Canis lupus LIMA1 (LIM domain and actin binding 1)

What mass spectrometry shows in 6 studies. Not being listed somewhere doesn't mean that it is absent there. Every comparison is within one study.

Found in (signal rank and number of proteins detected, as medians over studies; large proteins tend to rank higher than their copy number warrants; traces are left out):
* MDCK cells (Canis lupus familiaris with Influenza A virus) [no. 240 of 1300 (1 study)]
* SI-6 cells (Canis lupus familiaris with Influenza A virus) [no. 270 of 1300 (1 study)]
* mammary tumor [no. 680 of 2000 (1 study)]
* endothelial colony-forming cells [no. 1700 of 7200 (1 study)]

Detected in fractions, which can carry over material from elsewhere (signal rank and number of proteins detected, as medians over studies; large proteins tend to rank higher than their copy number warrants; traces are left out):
* MDCK cells, extracellular vesicles [no. 150 of 570 (1 study)]
* distal colon, mucus [no. 800 of 3600 (1 study)]
* jejunum, mucus [no. 950 of 3500 (1 study)]

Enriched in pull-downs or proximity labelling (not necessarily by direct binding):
* Pals1-APEX2-EGFP with H2O2 (0 min) vs no-peroxide control — streptavidin pull-downs of APEX2 proximity-labelled proteins from MDCK-II cells — 8.2-fold (n=3)
* Pals1-APEX2-EGFP (0 min) vs NES-APEX2 control — streptavidin pull-downs of APEX2 proximity-labelled proteins from MDCK-II cells — 2.9-fold (n=4)